Title: GFP-Muskelin pull-down from early Drosophila melanogaster embryos

Proteins bound to GFP-tagged Muskelin were captured with anti-GFP beads from lysates of 0–2 hour old fruit fly embryos, and compared with the same pull-down from non-transgenic embryos. Muskelin is a subunit of the CTLH E3 ubiquitin ligase complex, which targets the maternal RNA repressors Cup, Trailer hitch and ME31B for degradation early in the maternal-to-zygotic transition. Lysates were treated with RNase before capture, so co-purification through shared RNA should be reduced.

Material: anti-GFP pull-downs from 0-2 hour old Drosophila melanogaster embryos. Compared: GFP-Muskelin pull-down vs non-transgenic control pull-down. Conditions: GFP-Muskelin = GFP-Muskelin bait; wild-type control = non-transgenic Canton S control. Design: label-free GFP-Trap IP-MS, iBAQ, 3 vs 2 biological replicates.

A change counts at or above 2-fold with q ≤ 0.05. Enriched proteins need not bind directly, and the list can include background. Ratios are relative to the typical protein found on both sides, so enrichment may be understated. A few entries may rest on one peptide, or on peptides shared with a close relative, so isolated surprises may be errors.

Of 161 proteins compared, 38 were enriched.

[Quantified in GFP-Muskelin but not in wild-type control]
{"symbol": "Roc1a", "name": "RING-box protein 1A", "replicates detected": "3/3"}
{"symbol": "muskelin", "name": "FI21269p1", "replicates detected": "3/3"}
{"symbol": "RpL10Ab", "name": "Large ribosomal subunit protein uL1", "replicates detected": "3/3"}
{"symbol": "Kaz", "name": "E3 ubiquitin-protein transferase MAEA", "replicates detected": "3/3"}
{"symbol": "Sou", "name": "GH10162p", "replicates detected": "3/3"}
{"symbol": "Dmel\\CG14298", "name": "GEO12059p1", "replicates detected": "3/3"}
{"symbol": "Dmel\\CG17734", "name": "GEO12665p1", "replicates detected": "3/3"}
{"symbol": "dod", "name": "Putative peptidyl-prolyl cis-trans isomerase dodo", "replicates detected": "3/3"}
{"symbol": "Dmel\\CG10237", "name": "LD41874p", "replicates detected": "3/3"}
{"symbol": "Klp10A", "name": "Kinesin-like protein Klp10A", "replicates detected": "3/3"}
{"symbol": "kra", "name": "Protein krasavietz", "replicates detected": "3/3"}
{"symbol": "Sf3b5", "name": "Splicing factor 3B subunit 5", "replicates detected": "3/3"}
{"symbol": "Tina-1", "name": "Troponin C-akin-1 protein", "replicates detected": "3/3"}
{"symbol": "HipHop", "name": "HP1-HOAP-interacting protein", "replicates detected": "3/3"}
{"symbol": "His3/His3.3B/His3.3A", "name": "Histone H3", "replicates detected": "3/3"}
{"symbol": "Rfc37", "name": "Replication factor C subunit 2", "replicates detected": "3/3"}
{"symbol": "Dmel\\CG3420", "name": "RE40412p", "replicates detected": "3/3"}
{"symbol": "sesB", "name": "ADP,ATP carrier protein", "replicates detected": "3/3"}
{"symbol": "EMC8-9", "name": "ER membrane protein complex subunit 8/9 homolog", "replicates detected": "3/3"}
{"symbol": "CG4968", "name": "Ubiquitin thioesterase otubain-like", "replicates detected": "3/3"}
{"symbol": "Rpn7", "name": "26S proteasome non-ATPase regulatory subunit 6", "replicates detected": "3/3"}
{"symbol": "Rpt1", "name": "26S proteasome regulatory subunit 7", "replicates detected": "3/3"}
{"symbol": "ben", "name": "Ubiquitin-conjugating enzyme E2 N", "replicates detected": "3/3"}
{"symbol": "Rpn3", "name": "Probable 26S proteasome non-ATPase regulatory subunit 3", "replicates detected": "3/3"}
{"symbol": "Su(var)205", "name": "Heterochromatin protein 1", "replicates detected": "3/3"}
{"symbol": "how", "name": "Protein held out wings", "replicates detected": "3/3"}
{"symbol": "sta", "name": "Small ribosomal subunit protein uS2", "replicates detected": "3/3"}
{"symbol": "eIF3e", "name": "Eukaryotic translation initiation factor 3 subunit E", "replicates detected": "3/3"}
{"symbol": "Dlic", "name": "Dynein light intermediate chain", "replicates detected": "3/3"}
{"symbol": "Mettl1", "name": "tRNA (guanine-N(7)-)-methyltransferase", "replicates detected": "3/3"}
{"symbol": "Dmel\\CG5726", "name": "RE28271p", "replicates detected": "3/3"}
{"symbol": "Veneno", "name": "Veneno", "replicates detected": "3/3"}
{"symbol": "smg", "name": "Protein Smaug", "replicates detected": "3/3"}
{"symbol": "Fer1HCH", "name": "Ferritin heavy chain", "replicates detected": "3/3"}
{"symbol": "Dcps", "name": "m7GpppX diphosphatase", "replicates detected": "3/3"}
{"symbol": "TER94", "name": "Transitional endoplasmic reticulum ATPase TER94", "replicates detected": "3/3"}
{"symbol": "Dmel\\CG6769", "name": "LD10434p", "replicates detected": "3/3"}
{"symbol": "Dmel\\CG11523", "name": "GEO05133p1", "replicates detected": "3/3"}

Kaz, the fly counterpart of the CTLH subunit MAEA, was found only with the Muskelin bait, which fits Muskelin sitting in this complex. Ribosomal proteins are common background binders in bead pull-downs and may not be specific partners.